Title: Dihydropyrimidinase like 3 (DPYSL3) in Chlorocebus sabaeus

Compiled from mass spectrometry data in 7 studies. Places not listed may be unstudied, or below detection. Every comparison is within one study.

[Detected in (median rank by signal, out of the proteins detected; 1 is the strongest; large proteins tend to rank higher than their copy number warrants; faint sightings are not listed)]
* Vero E6 cells (Chlorocebus sabaeus with Severe acute respiratory syndrome coronavirus 2) | rank 230 of 2900 (6 studies, 180 to 460)
* Vero E6 cells | rank 310 of 5100 (2 studies, 160 to 460)
* COS-7 cells | rank 2900 of 7900 (1 study)